Arabidopsis thaliana F17O14.7 AT3g08600/F17O14_7 [Q9C9Z6]

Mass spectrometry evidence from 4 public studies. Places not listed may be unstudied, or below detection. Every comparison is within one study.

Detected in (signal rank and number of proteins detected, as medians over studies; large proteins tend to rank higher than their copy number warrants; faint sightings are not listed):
seed | no. 1800 of 7800 (1 study)
whole plant | no. 2500 of 10000 (1 study)
seedling | no. 3700 of 6800 (1 study)

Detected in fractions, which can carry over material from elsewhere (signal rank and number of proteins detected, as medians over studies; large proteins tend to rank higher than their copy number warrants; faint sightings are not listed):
seed, polysomes | no. 1800 of 6400 (1 study)

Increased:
seeds of Arabidopsis thaliana accession Cvi-0 vs seeds of Arabidopsis thaliana accession Col-0 | Cvi-0 vs Col-0, imbibed seeds, polysomal fraction | 3-fold (n=3)

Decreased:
seeds of Arabidopsis thaliana accession Cvi-0 | imbibed (48 h) vs after-ripened seeds, monosomal fraction | 1.8-fold (n=3)